Title: PA14_61600 – Renalase, Pseudomonas aeruginosa

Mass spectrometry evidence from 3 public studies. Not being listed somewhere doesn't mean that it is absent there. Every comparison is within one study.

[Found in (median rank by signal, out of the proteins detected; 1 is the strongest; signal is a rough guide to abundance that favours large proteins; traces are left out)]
* pellicle biofilm  #220 of 1800 (1 study)

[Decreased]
* Pseudomonas aeruginosa UCBPP-PA14 cells in MOPS minimal medium | nutrient-replete growth vs 48 h nitrogen starvation | 2.1x (n=4)
* Pseudomonas aeruginosa PA14 liquid cultures | 3 h vs 1 h of growth | 2.1x (n=4)